Cauda versus caput epididymal spermatozoa in the Eastern Grey Kangaroo (Macropus giganteus) (rows 1–177 of 1418)

Spermatozoa were swum out of the cauda and the caput segments of the epididymis of the same adult Eastern Grey Kangaroos. Together the two segments span the whole of epididymal transit, from newly arrived immature sperm to stored mature sperm. Proteins were identified against koala and wombat sequence databases.

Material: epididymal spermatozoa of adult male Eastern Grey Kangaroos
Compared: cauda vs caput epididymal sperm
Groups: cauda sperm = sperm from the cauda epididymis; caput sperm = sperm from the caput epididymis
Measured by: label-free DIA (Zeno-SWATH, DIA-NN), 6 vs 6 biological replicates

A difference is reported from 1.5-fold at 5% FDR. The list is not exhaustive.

Of 2832 proteins tested, 700 were higher and 718 lower in “cauda sperm” than in “caput sperm”.

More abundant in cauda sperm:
Gene	Name	Organism	Fold change	Consistent replicates	q
LOC110202102	Acrosin	Phascolarctos cinereus	12-fold	6/6	6e-05
LOC110207506	Carboxylic ester hydrolase	Phascolarctos cinereus	9.2-fold	6/6	6e-05
ASS1	Argininosuccinate synthase	Vombatus ursinus	9.1-fold	3/3	0.0009
KLHL13	Kelch-like protein 13 isoform X1	Phascolarctos cinereus	8.3-fold	3/3	9e-05
NME4	Nucleoside diphosphate kinase	Phascolarctos cinereus	6.4-fold	5/5	0.0001
IZUMO1	Izumo sperm-egg fusion protein 1 isoform X1	Phascolarctos cinereus	5.6-fold	4/4	0.001
EMB	Ig-like domain-containing protein	Vombatus ursinus	5.5-fold	5/5	0.0001
FSCN1	Fascin	Vombatus ursinus	5-fold	6/6	4e-05
FKBP14	peptidylprolyl isomerase	Phascolarctos cinereus	4.8-fold	5/5	0.0002
SORD	Sorbitol dehydrogenase	Vombatus ursinus	4.6-fold	6/6	7e-05
DHRS7	Dehydrogenase/reductase 7	Vombatus ursinus	4.6-fold	6/6	3e-05
GDPD3	Lysophospholipase D GDPD3	Vombatus ursinus	4.5-fold	4/4	0.0001
LOC110220092	Histone H1.4-like	Phascolarctos cinereus	4.5-fold	6/6	0.0007
MS4A5	Membrane-spanning 4-domains subfamily A member 5	Phascolarctos cinereus	4.4-fold	6/6	7e-06
PRMT5	Protein arginine N-methyltransferase 5	Phascolarctos cinereus	4.4-fold	6/6	3e-05
HPRT1	Hypoxanthine-guanine phosphoribosyltransferase	Phascolarctos cinereus	4.3-fold	6/6	8e-05
A0A4X2JUK4	ADAM metallopeptidase domain 8	Vombatus ursinus	4.2-fold	5/5	0.0005
AMDHD2	N-acetylglucosamine-6-phosphate deacetylase	Phascolarctos cinereus	4.2-fold	6/6	4e-05
ASRGL1	Isoaspartyl peptidase/L-asparaginase	Phascolarctos cinereus	4.2-fold	6/6	7e-05
WDR77	Methylosome protein WDR77	Vombatus ursinus	4.1-fold	6/6	6e-05
ZDHHC15	Palmitoyltransferase	Vombatus ursinus	4-fold	5/5	9e-05
CUTC	Copper homeostasis protein cutC homolog	Vombatus ursinus	4-fold	6/6	4e-05
CA13	Carbonic anhydrase	Phascolarctos cinereus	3.9-fold	6/6	4e-05
P4HA1	Prolyl 4-hydroxylase subunit alpha-1	Phascolarctos cinereus	3.8-fold	6/6	0.0001
DHRS11	Dehydrogenase/reductase SDR family member 11	Phascolarctos cinereus	3.7-fold	6/6	6e-05
PYGL	Alpha-1,4 glucan phosphorylase	Phascolarctos cinereus	3.7-fold	6/6	8e-05
CATSPER2	Cation channel sperm-associated protein 2	Phascolarctos cinereus	3.7-fold	4/4	0.001
LOC110209309	Cytochrome P450 4A11-like	Phascolarctos cinereus	3.7-fold	4/5	0.004
FHL5	Four and a half LIM domains 5	Vombatus ursinus	3.5-fold	6/6	8e-05
BCAT2	Branched-chain-amino-acid aminotransferase	Phascolarctos cinereus	3.5-fold	6/6	9e-05
LDHC	L-lactate dehydrogenase	Vombatus ursinus	3.5-fold	6/6	3e-05
TPPP2	Tubulin polymerization-promoting protein family member 2	Phascolarctos cinereus	3.5-fold	6/6	0.0001
C4orf33	Chromosome 4 open reading frame 33	Vombatus ursinus	3.5-fold	2/2	0.005
NADSYN1	Glutamine-dependent NAD(+) synthetase	Phascolarctos cinereus	3.4-fold	6/6	0.0001
LOC110193529	medium-chain acyl-CoA ligase	Phascolarctos cinereus	3.4-fold	6/6	3e-05
LOC110200972	Glyceraldehyde-3-phosphate dehydrogenase	Phascolarctos cinereus	3.4-fold	6/6	0.0001
LOC114037604	Phosphoglycerate kinase	Vombatus ursinus	3.3-fold	6/6	7e-05
LOC110213139	Cytochrome c	Phascolarctos cinereus	3.3-fold	6/6	6e-05
LOC114046127	ATP-dependent (S)-NAD(P)H-hydrate dehydratase	Vombatus ursinus	3.2-fold	6/6	4e-05
ABCC11	ATP binding cassette subfamily C member 11	Vombatus ursinus	3.2-fold	3/3	0.002
HPRT1	Hypoxanthine phosphoribosyltransferase	Vombatus ursinus	3.2-fold	6/6	0.002
SPATA17	Spermatosis associated 17	Vombatus ursinus	3.2-fold	2/2	0.004
ADGB	Androglobin isoform X1	Phascolarctos cinereus	3.2-fold	2/2	0.004
LOC110208551	Sugar phosphate phosphatase	Phascolarctos cinereus	3.2-fold	6/6	9e-05
A0A4X2KYS8	Isocitrate dehydrogenase [NAD] subunit, mitochondrial	Vombatus ursinus	3.2-fold	4/4	0.0008
LOC110217816	Mitochondrial adenyl nucleotide antiporter SLC25A24	Phascolarctos cinereus	3.1-fold	3/3	0.005
DNAH8	LOW QUALITY PROTEIN: dynein heavy chain 8, axonemal	Phascolarctos cinereus	3.1-fold	6/6	4e-05
AK1	Adenylate kinase isoenzyme 1	Phascolarctos cinereus	3.1-fold	6/6	7e-05
CSNK2A1	Casein kinase II subunit alpha	Phascolarctos cinereus	3.1-fold	6/6	4e-05
LOC114052001	ABC transporter domain-containing protein	Vombatus ursinus	3.1-fold	6/6	0.0002
NADSYN1	Glutamine-dependent NAD(+) synthetase	Vombatus ursinus	3.1-fold	6/6	0.0001
PSMA8	Proteasome subunit alpha type	Phascolarctos cinereus	3.1-fold	6/6	6e-05

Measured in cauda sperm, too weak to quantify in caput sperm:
Symbol	Protein	Matched species	Replicates detected
PTGES	Prostaglandin E synthase	Phascolarctos cinereus	6/6
LOC114046987	Prostaglandin G/H synthase 1	Vombatus ursinus	6/6
LOC114047086	Prostaglandin G/H synthase 1	Vombatus ursinus	6/6
H6PD	GDH/6PGL endoplasmic bifunctional protein	Phascolarctos cinereus	6/6
CFAP57	Cilia- and flagella-associated protein 57	Phascolarctos cinereus	5/6
ARSE	LOW QUALITY PROTEIN: arylsulfatase E	Phascolarctos cinereus	6/6
SLC16A1	Monocarboxylate transporter 1	Phascolarctos cinereus	6/6
CFAP184	CCDC113/CCDC96 coiled-coil domain-containing protein	Vombatus ursinus	6/6
MAT1A	S-adenosylmethionine synthase	Vombatus ursinus	6/6
COQ9	Ubiquinone biosynthesis protein	Vombatus ursinus	5/6
SEC14L2	SEC14 like lipid binding 2	Vombatus ursinus	5/6
LPCAT1	Lysophosphatidylcholine acyltransferase 1	Phascolarctos cinereus	6/6
CUNH8orf74	Uncharacterized protein C8orf74 homolog	Phascolarctos cinereus	5/6
MYL1	Myosin light chain 1/3, skeletal muscle isoform	Phascolarctos cinereus	6/6
WDR93	WD repeat-containing protein 93 isoform X1	Phascolarctos cinereus	6/6
SLC4A4	Anion exchange protein	Vombatus ursinus	5/6
FDFT1	Squalene synthase	Vombatus ursinus	5/6
LOC114024846	Cytochrome P450 family 4 subfamily B member 1	Vombatus ursinus	6/6
RAB3D	Ras-related protein Rab-3	Vombatus ursinus	6/6
ANKRD28	Ankyrin repeat domain 28	Vombatus ursinus	5/6

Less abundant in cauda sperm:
Symbol	Protein name	Matched species	Fold change	Consistent replicates	q
ALDH7A1	Alpha-aminoadipic semialdehyde dehydrogenase	Vombatus ursinus	12-fold	6/6	7e-06
SUCLG2	Succinate--CoA ligase [GDP-forming] subunit beta, mitochondrial	Vombatus ursinus	12-fold	3/3	7e-05
ODF1	Outer dense fiber protein 1	Vombatus ursinus	10-fold	6/6	7e-06
APOA4	Apolipoprotein A-IV	Vombatus ursinus	9.2-fold	6/6	0.0003
NENF	Neudesin	Vombatus ursinus	9.1-fold	3/3	7e-05
RCN1	Reticulocalbin-1	Phascolarctos cinereus	8.9-fold	6/6	8e-05
PGAP2	Acyltransferase PGAP2	Vombatus ursinus	8.5-fold	6/6	7e-06
CTSH	Cathepsin H	Vombatus ursinus	7.7-fold	2/2	0.003
TM9SF4	Transmembrane 9 superfamily member	Vombatus ursinus	7.2-fold	6/6	7e-06
LAMP1	Lysosome-associated membrane glycoprotein 1	Phascolarctos cinereus	7.1-fold	6/6	7e-06
LOC110205510	Probable inactive ribonuclease-like protein 12	Phascolarctos cinereus	6.8-fold	5/5	0.0004
PSAT1	Phosphoserine aminotransferase	Phascolarctos cinereus	6.5-fold	6/6	2e-05
TM9SF2	Transmembrane 9 superfamily member	Vombatus ursinus	6.5-fold	6/6	7e-06
HEXB	Beta-hexosaminidase	Phascolarctos cinereus	6.3-fold	6/6	0.0002
STT3B	Dolichyl-diphosphooligosaccharide--protein glycosyltransferase subunit STT3B	Phascolarctos cinereus	6.3-fold	5/5	6e-05
NCEH1	Neutral cholesterol ester hydrolase 1	Phascolarctos cinereus	5.6-fold	3/3	0.0003
GPX4	Glutathione peroxidase	Vombatus ursinus	5.4-fold	6/6	7e-05
HEXB	Beta-hexosaminidase	Vombatus ursinus	5.4-fold	6/6	0.0003
CLPTM1	CLPTM1 regulator of GABA type A receptor forward trafficking	Vombatus ursinus	5.3-fold	4/4	9e-05
UGDH	UDP-glucose 6-dehydrogenase	Vombatus ursinus	5.2-fold	3/3	0.0004
MAN1A1	alpha-1,2-Mannosidase	Vombatus ursinus	5.2-fold	6/6	7e-06
HGSNAT	Heparan-alpha-glucosaminide N-acetyltransferase	Phascolarctos cinereus	5.2-fold	2/2	0.002
KIAA2013	KIAA2013	Vombatus ursinus	5.1-fold	6/6	1e-05
FAM3A	Protein FAM3A isoform X8	Phascolarctos cinereus	5.1-fold	6/6	0.0002
PRCP	Lysosomal Pro-X carboxypeptidase	Vombatus ursinus	5-fold	2/2	0.001
HSP90B1	Endoplasmin	Phascolarctos cinereus	5-fold	6/6	7e-05
LOC114028859	Dehydrogenase/reductase 4	Vombatus ursinus	5-fold	6/6	1e-05
SLC35B2	Adenosine 3'-phospho 5'-phosphosulfate transporter 1	Vombatus ursinus	4.9-fold	6/6	1e-05
PI16	Peptidase inhibitor 16	Phascolarctos cinereus	4.9-fold	6/6	7e-06
REEP5	Receptor expression-enhancing protein	Vombatus ursinus	4.9-fold	5/5	0.0001
ASAH1	Acid ceramidase	Phascolarctos cinereus	4.8-fold	6/6	0.0003
TXNDC5	Thioredoxin domain-containing protein 5	Phascolarctos cinereus	4.8-fold	6/6	3e-05
RPN2	Dolichyl-diphosphooligosaccharide--protein glycosyltransferase subunit 2	Vombatus ursinus	4.6-fold	6/6	7e-06
DES	Desmin	Phascolarctos cinereus	4.5-fold	3/3	0.0008
NAAA	N-acylethanolamine-hydrolyzing acid amidase	Phascolarctos cinereus	4.5-fold	5/5	0.0002
DAD1	Dolichyl-diphosphooligosaccharide--protein glycosyltransferase subunit DAD1	Phascolarctos cinereus	4.5-fold	6/6	4e-05
DDOST	Dolichyl-diphosphooligosaccharide--protein glycosyltransferase 48 kDa subunit	Vombatus ursinus	4.4-fold	6/6	3e-05
TM9SF1	Transmembrane 9 superfamily member	Vombatus ursinus	4.3-fold	6/6	7e-05
B4GALT1	N-acetyllactosamine synthase	Vombatus ursinus	4.3-fold	4/4	0.001
CD2AP	CD2-associated protein	Phascolarctos cinereus	4.3-fold	4/4	0.001
CD34	Hematopoietic progenitor cell antigen CD34 isoform X1	Phascolarctos cinereus	4.3-fold	2/2	0.02
HSPA4L	Heat shock 70 kDa protein 4L	Vombatus ursinus	4.2-fold	6/6	0.0001
GOLM2	Protein GOLM2	Vombatus ursinus	4.2-fold	6/6	7e-05
RPN1	Dolichyl-diphosphooligosaccharide--protein glycosyltransferase subunit 1	Vombatus ursinus	4.1-fold	6/6	7e-06
HSPA4L	Heat shock 70 kDa protein 4L	Phascolarctos cinereus	4.1-fold	6/6	0.0002
LOC110218358	Uncharacterized protein LOC110218358 isoform X1	Phascolarctos cinereus	4.1-fold	6/6	6e-05
SMPDL3A	Acid sphingomyelinase-like phosphodiesterase	Phascolarctos cinereus	4.1-fold	2/2	0.002
EARS2	Nondiscriminating glutamyl-tRNA synthetase EARS2, mitochondrial	Phascolarctos cinereus	4-fold	2/2	0.007
ERLIN2	Erlin	Vombatus ursinus	4-fold	6/6	4e-05
HSPA5	Endoplasmic reticulum chaperone BIP	Phascolarctos cinereus	3.9-fold	6/6	4e-05
LMAN2	Vesicular integral-membrane protein VIP36	Phascolarctos cinereus	3.9-fold	6/6	8e-05
MAN2B2	Alpha-mannosidase	Phascolarctos cinereus	3.9-fold	2/2	0.002

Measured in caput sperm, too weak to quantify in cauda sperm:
Gene	Name	Matched species	Replicates detected
ST6GAL1	Beta-galactoside alpha-2,6-sialyltransferase 1	Vombatus ursinus	6/6
GLDC	Glycine cleavage system P protein	Phascolarctos cinereus	6/6
GLDC	Glycine cleavage system P protein	Vombatus ursinus	6/6
LOC114032431	Carboxylic ester hydrolase	Vombatus ursinus	6/6
LOC110200706	Glycine N-acyltransferase-like protein	Phascolarctos cinereus	6/6
TSGA10	Testis-specific gene 10 protein isoform X1	Phascolarctos cinereus	6/6
LOC110191997	LOW QUALITY PROTEIN: N-acetyllactosaminide beta-1,6-N-acetylglucosaminyl-transferase-like	Phascolarctos cinereus	5/6
LOC114038898	Polypeptide N-acetylgalactosaminyltransferase	Vombatus ursinus	6/6
ISYNA1	Inositol-3-phosphate synthase 1	Vombatus ursinus	6/6
GCNT2	Glucosaminyl (N-acetyl) transferase 2 (I blood group)	Vombatus ursinus	6/6
GALNT16	Polypeptide N-acetylgalactosaminyltransferase	Phascolarctos cinereus	5/6
CORO1A	Coronin	Vombatus ursinus	5/6
LRP2	Low-density lipoprotein receptor-related protein 2	Phascolarctos cinereus	6/6
LOC114038901	Polypeptide N-acetylgalactosaminyltransferase	Vombatus ursinus	5/6
DNAJC15	DnaJ homolog subfamily C member 15	Phascolarctos cinereus	5/6
MAGT1	Dolichyl-diphosphooligosaccharide--protein glycosyltransferase subunit MAGT1	Vombatus ursinus	6/6
GLCE	heparosan-N-sulfate-glucuronate 5-epimerase	Vombatus ursinus	6/6
LOC110197722	Transmembrane 9 superfamily member	Phascolarctos cinereus	6/6
AADAT	Kynurenine/alpha-aminoadipate aminotransferase, mitochondrial	Vombatus ursinus	6/6
LOC110214211	Ly-6/neurotoxin-like protein 1	Phascolarctos cinereus	6/6
GATM	Glycine amidinotransferase	Vombatus ursinus	6/6
UXS1	UDP-glucuronic acid decarboxylase 1	Phascolarctos cinereus	6/6
ADAM7	Disintegrin and metalloproteinase domain-containing protein 7	Phascolarctos cinereus	6/6
ITM2A	Integral membrane protein 2	Vombatus ursinus	6/6
LOC114049583	Lysosomal-trafficking regulator	Vombatus ursinus	6/6
CLN5	Bis(monoacylglycero)phosphate synthase CLN5	Vombatus ursinus	6/6
A0A4X2M5L5	Collagen alpha-5(VI) chain	Vombatus ursinus	6/6
RNF138	E3 ubiquitin-protein ligase RNF138	Phascolarctos cinereus	6/6
CTSZ	Cathepsin Z	Vombatus ursinus	6/6
RUSF1	RUS family member 1	Vombatus ursinus	6/6
ACAD11	Acyl-CoA dehydrogenase family member 11	Phascolarctos cinereus	6/6
LOC110205874	NADH-cytochrome b5 reductase	Phascolarctos cinereus	6/6
ABHD3	Phospholipase ABHD3	Phascolarctos cinereus	5/6
SLC25A29	Mitochondrial basic amino acids transporter	Vombatus ursinus	5/6
TPST2	Protein-tyrosine sulfotransferase	Vombatus ursinus	6/6
LOC114042420	unspecific monooxygenase	Vombatus ursinus	5/6
LOC110202239	diphosphoinositol-polyphosphate diphosphatase	Phascolarctos cinereus	6/6
DPY19L3	Probable C-mannosyltransferase DPY19L3	Phascolarctos cinereus	6/6
DUOX2	NAD(P)H oxidase (H2O2-forming)	Vombatus ursinus	5/6
GNAO1	Guanine nucleotide-binding protein G(o) subunit alpha	Vombatus ursinus	6/6
COLGALT1	procollagen galactosyltransferase	Vombatus ursinus	6/6
LOC114049742	Methionine synthase	Vombatus ursinus	6/6
WFIKKN2	WAP, Kazal, immunoglobulin, Kunitz and NTR domain-containing protein 2	Vombatus ursinus	6/6
ATP9A	Phospholipid-transporting ATPase	Vombatus ursinus	5/6
GGH	folate gamma-glutamyl hydrolase	Phascolarctos cinereus	6/6
TTC39B	Tetratricopeptide repeat protein 39B	Vombatus ursinus	5/6
MFAP4	Microfibril-associated glycoprotein 4	Vombatus ursinus	5/6
SLC35B1	Solute carrier family 35 member B1	Vombatus ursinus	6/6
P3H1	procollagen-proline 3-dioxygenase	Phascolarctos cinereus	5/6
GLT8D1	Glycosyltransferase 8 domain-containing protein 1	Vombatus ursinus	6/6
FNDC3A	Fibronectin type-III domain-containing protein 3A	Phascolarctos cinereus	6/6
ACP2	Lysosomal acid phosphatase	Phascolarctos cinereus	5/6
NIPA1	NIPA magnesium transporter 1	Vombatus ursinus	6/6

Cauda sperm are richer in fertilization and motility proteins such as acrosin, the egg-fusion protein IZUMO1 and CATSPER2, while prostaglandin synthases are detected only there. Proteins lower in cauda sperm include ER and Golgi glycosylation machinery (STT3B, MAN1A1, GalNAc-transferases) and lysosomal proteins (LAMP1, beta-hexosaminidase, cathepsin H). Outer dense fibre protein ODF1 also falls sharply.